# Proteins co-immunoprecipitated with E2f4 from mouse p19/Nras liver cancer cells with intact Trim33

Endogenous E2f4 was immunoprecipitated from lysates of mouse p19/Nras liver cancer cells and compared with a matched control IgG pull-down to find its binding partners. E2f4 is a member of the E2F transcription factor family that works with DP partners and the pocket proteins p107 and p130 to repress cell-cycle genes. In these cells the ubiquitin ligase Trim33 is intact, and it normally marks E2f4 for degradation.

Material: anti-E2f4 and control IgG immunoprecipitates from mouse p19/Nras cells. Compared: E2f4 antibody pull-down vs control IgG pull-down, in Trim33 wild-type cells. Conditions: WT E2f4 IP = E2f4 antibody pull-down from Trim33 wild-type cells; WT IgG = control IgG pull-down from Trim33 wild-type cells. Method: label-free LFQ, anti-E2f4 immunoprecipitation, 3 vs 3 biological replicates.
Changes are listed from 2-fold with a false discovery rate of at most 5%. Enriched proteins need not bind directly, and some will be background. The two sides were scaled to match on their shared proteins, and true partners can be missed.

Of 166 proteins tested, 16 were enriched.

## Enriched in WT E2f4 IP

| symbol | accession | protein | fold change | same direction in | q |
| --- | --- | --- | --- | --- | --- |
| Nfat5 | Q9WV30 | Nuclear factor of activated T-cells 5 | 110× | 3/3 | 0.02 |

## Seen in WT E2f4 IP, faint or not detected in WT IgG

| gene | accession | description | replicates detected |
| --- | --- | --- | --- |
| E2f4 | Q8R0K9 | Transcription factor E2F4 | 3/3 |
| Tfdp1 | Q08639 | Transcription factor Dp-1 | 3/3 |
| Znf609 | Q8BZ47 | Zinc finger protein 609 | 3/3 |
| Rbl2 | Q64700 | Retinoblastoma-like protein 2 | 3/3 |
| Ak5 | Q920P5 | Adenylate kinase isoenzyme 5 | 3/3 |
| Ccna2 | P51943 | Cyclin-A2 | 3/3 |
| Ccne2 | Q9Z238 | G1/S-specific cyclin-E2 | 3/3 |
| Tfdp2 | Q64163 | Transcription factor Dp-2 | 3/3 |
| Bcl9 | Q9D219 | B-cell CLL/lymphoma 9 protein | 3/3 |
| Tuft1 | O08970 | Tuftelin | 3/3 |
| Pelp1 | Q9DBD5 | Proline-, glutamic acid- and leucine-rich protein 1 | 3/3 |
| Strn3 | Q9ERG2 | Striatin-3 | 3/3 |
| Zc3h10 | Q8R205 | Zinc finger CCCH domain-containing protein 10 | 3/3 |
| Pdzd8 | B9EJ80 | PDZ domain-containing protein 8 | 3/3 |
| Slx4 | Q6P1D7 | Structure-specific endonuclease subunit SLX4 | 3/3 |

Enriched proteins include E2f4 itself, its heterodimer partners Dp-1 and Dp-2, the pocket protein p130 (Rbl2), and cyclins A2 and E2, which match the known E2F–pocket protein–cyclin complexes. Some other enriched proteins, such as Nfat5, have no established link to E2f4 and may be nonspecific binders.